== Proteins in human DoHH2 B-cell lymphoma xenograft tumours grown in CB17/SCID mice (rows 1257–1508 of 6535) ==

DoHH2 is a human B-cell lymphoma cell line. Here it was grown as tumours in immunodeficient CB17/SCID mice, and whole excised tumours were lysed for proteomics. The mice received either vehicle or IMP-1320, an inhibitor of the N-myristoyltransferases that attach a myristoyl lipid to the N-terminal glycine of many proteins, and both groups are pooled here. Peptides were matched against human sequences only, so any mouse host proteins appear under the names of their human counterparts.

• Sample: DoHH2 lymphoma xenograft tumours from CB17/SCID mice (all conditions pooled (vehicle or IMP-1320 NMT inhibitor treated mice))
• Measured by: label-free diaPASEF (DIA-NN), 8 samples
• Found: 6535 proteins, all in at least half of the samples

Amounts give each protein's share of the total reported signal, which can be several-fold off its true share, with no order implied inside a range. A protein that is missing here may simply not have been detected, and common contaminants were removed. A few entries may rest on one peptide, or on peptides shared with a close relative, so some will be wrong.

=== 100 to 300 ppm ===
ACADSB [P45954]; AP1S1 [P61966]; AP2B1 [P63010]; ARFGAP2 [Q8N6H7]; ARMT1 [Q9H993]; BCAS2 [O75934]; BCKDHA [P12694]; CASP2 [P42575]; CGGBP1 [Q9UFW8]; CHAC2 [Q8WUX2].
CHMP3 [Q9Y3E7]; CLUH [O75153]; CRK [P46108]; CTPS1 [P17812]; CTSD [P07339]; DBR1 [Q9UK59]; DEK [P35659]; DGUOK [Q16854]; DYNC1LI1 [Q9Y6G9]; EHD2 [Q9NZN4].
EIF2B1 [Q14232]; EIF3M [Q7L2H7]; EIF4ENIF1 [Q9NRA8]; ELF1 [P32519]; ETF1 [P62495]; EXOSC2 [Q13868]; FAM98B [Q52LJ0]; FBN1 [P35555]; GFM1 [Q96RP9]; GGA1 [Q9UJY5].
GNPDA1 [P46926]; GYS1 [P13807]; HINT2 [Q9BX68]; HLA-B [P01889]; HP1BP3 [Q5SSJ5]; HSF1 [Q00613]; HSP90AB4P [Q58FF6]; IKZF1 [Q13422]; IMPDH1 [P20839]; IPO7 [O95373].
KIF2A [O00139]; MAPK3 [P27361]; ME1 [P48163]; MRM3 [Q9HC36]; MRPL19 [P49406]; MRPL47 [Q9HD33]; MRPS23 [Q9Y3D9]; MTREX [P42285]; MYBPC2 [Q14324]; NAGA [P17050].
NAPG [Q99747]; NFYB [P25208]; NHERF1 [O14745]; NOB1 [Q9ULX3]; NOSIP [Q9Y314]; NUCB1 [Q02818]; NUDT5 [Q9UKK9]; PLEKHA2 [Q9HB19]; POLA2 [Q14181]; POLR2C [P19387].
POLR2H [P52434]; POLR2L [P62875]; POU2F2/POU2F1/POU2F3 [P09086]; PPM1E [Q8WY54]; PPP1CC [P36873]; PPP3CA [Q08209]; PPP5C [P53041]; PPT1 [P50897]; PRKAR2A/PRKAR2B [P13861]; PSMG3 [Q9BT73].
PUS1 [Q9Y606]; PVALB [P20472]; PXK [Q7Z7A4]; RAB21 [Q9UL25]; RANBP3 [Q9H6Z4]; RB1 [P06400]; RBM17 [Q96I25]; RCOR1 [Q9UKL0]; RELA [Q04206]; RFC4 [P35249].
RIDA [P52758]; RIPOR2 [Q9Y4F9]; RPS6KA1/RPS6KA3/RPS6KA2 [Q15418]; RSU1 [Q15404]; SEH1L [Q96EE3]; SMC3 [Q9UQE7]; SNRNP200 [O75643]; SNRPB/SNRPN [P14678]; SNRPF [P62306]; SNW1 [Q13573].
SNX6 [Q9UNH7]; SRSF10 [O75494]; STK4/STK3 [Q13043]; THOC6 [Q86W42]; TIMM8A [O60220]; TK1 [P04183]; TKFC [Q3LXA3]; TP53BP1 [Q12888]; TP53RK [Q96S44]; TRAPPC3 [O43617].
TRIM22 [Q8IYM9]; TTC1 [Q99614]; TXN2 [Q99757]; UBFD1 [O14562]; UQCRC2 [P22695]; USP39 [Q53GS9]; VAT1 [Q99536]; WDR74 [Q6RFH5]; XRN2 [Q9H0D6].

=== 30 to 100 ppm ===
AACS [Q86V21]; AARSD1 [Q9BTE6]; ACTR1A [P61163]; ADAR [P55265]; ADRM1 [Q16186]; AHSA1 [O95433]; AIFM1 [O95831]; ALDH16A1 [Q8IZ83]; ANKFY1 [Q9P2R3]; AP1G1 [O43747]; ARL8B/ARL8A [Q9NVJ2]; ARPC1A [Q92747]; ASMTL [O95671]; ATG3 [Q9NT62].
ATG4B [Q9Y4P1]; ATP5MG [O75964]; ATP5PF [P18859]; B2M [P61769]; BDH2 [Q9BUT1]; BLVRB [P30043]; BPGM [P07738]; BTK [Q06187]; BZW1 [Q7L1Q6]; C11orf68 [Q9H3H3]; CAND1 [Q86VP6]; CCDC43 [Q96MW1]; CDC5L [Q99459]; COPE [O14579].
COPG2 [Q9UBF2]; COPS8 [Q99627]; COX7A2 [P14406]; CSNK2B [P67870]; CUTC [Q9NTM9]; CYRIB [Q9NUQ9]; DDOST [P39656]; DNAJC2 [Q99543]; EIF1B [O60739]; EIF3D [O15371]; ELP3 [Q9H9T3]; ENY2 [Q9NPA8]; ERO1A [Q96HE7]; EXOSC9 [Q06265].
FAHD2A/FAHD2B [Q96GK7]; FAM136A [Q96C01]; FBXO4 [Q9UKT5]; FNBP1 [Q96RU3]; FTO [Q9C0B1]; FXR1/FXR2/FMR1 [P51114]; GATD1 [Q8NB37]; GMNN [O75496]; GORASP2 [Q9H8Y8]; GRSF1 [Q12849]; GSS [P48637]; HNRNPH2 [P55795]; HSBP1 [O75506]; HSD17B8 [Q92506].
HSPA14 [Q0VDF9]; IAH1 [Q2TAA2]; IMPA1 [P29218]; INTS3 [Q68E01]; IRF8 [Q02556]; IVD [P26440]; LAMTOR3 [Q9UHA4]; LZIC [Q8WZA0]; MAP2 [P11137]; MCCC2 [Q9HCC0]; METAP1 [P53582]; MIEN1 [Q9BRT3]; MIX23 [Q4VC31]; MOB1B/MOB1A [Q7L9L4].
MRPL20 [Q9BYC9]; MRPL4 [Q9BYD3]; MRPL49 [Q13405]; MTRR [Q9UBK8]; MVD [P53602]; NADK2 [Q4G0N4]; NIPSNAP2 [O75323]; NIPSNAP3A [Q9UFN0]; NRDC [O43847]; NUBP1 [P53384]; NUP37 [Q8NFH4]; NUP62 [P37198]; NUP88 [Q99567]; NUTF2 [P61970].
OARD1 [Q9Y530]; OGFR [Q9NZT2]; OGT [O15294]; PDLIM5 [Q96HC4]; PEA15 [Q15121]; PHF6 [Q8IWS0]; PLCG1 [P19174]; PLEC [Q15149]; PLEKHF2 [Q9H8W4]; POLR1C [O15160]; POLR2B [P30876]; POLR2G [P62487]; PPIF [P30405]; PPP3CB/PPP3CA [P16298].
PPP6C [O00743]; PREP [P48147]; PRPF31 [Q8WWY3]; PRPF6 [O94906]; PSMG2 [Q969U7]; PTRHD1 [Q6GMV3]; RAB6A/RAB6B [P20340]; RBM22 [Q9NW64]; REL [Q04864]; RHEB [Q15382]; RMDN1 [Q96DB5]; RNF20 [Q5VTR2]; RNPEP [Q9H4A4]; RNPS1 [Q15287].
RPP30 [P78346]; SEC23A [Q15436]; SEC24C [P53992]; SELENBP1 [Q13228]; SHMT1 [P34896]; SLC25A4 [P12235]; SLTM [Q9NWH9]; SP1 [P08047]; SRSF5 [Q13243]; STOM [P27105]; TACO1 [Q9BSH4]; TAX1BP3 [O14907]; TERF2 [Q15554]; THRAP3 [Q9Y2W1].
TMOD3 [Q9NYL9]; TRA2A [Q13595]; TRIM38 [O00635]; TSR1 [Q2NL82]; TXLNA [P40222]; UCHL5 [Q9Y5K5]; UFC1 [Q9Y3C8]; UGDH [O60701]; UGGT1 [Q9NYU2]; UQCRFS1/UQCRFS1P1 [P47985]; UROD [P06132]; USP10 [Q14694]; USP7 [Q93009]; VAMP8 [Q9BV40].
YY1 [P25490]; ZC3H15 [Q8WU90]; ZNF706 [Q9Y5V0].